Methylphosphate capping enzyme (MEPCE), Chlorocebus sabaeus

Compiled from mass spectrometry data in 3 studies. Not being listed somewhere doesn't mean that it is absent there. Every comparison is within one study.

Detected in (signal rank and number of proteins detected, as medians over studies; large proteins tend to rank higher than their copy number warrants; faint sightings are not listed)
  Vero E6 cells; rank 1400 of 5100 (2 studies, 1100 to 1600)
  Vero E6 cells (Chlorocebus sabaeus with Severe acute respiratory syndrome coronavirus 2); rank 1800 of 5200 (2 studies, 1100 to 2500)
  COS-7 cells; rank 2300 of 7900 (1 study)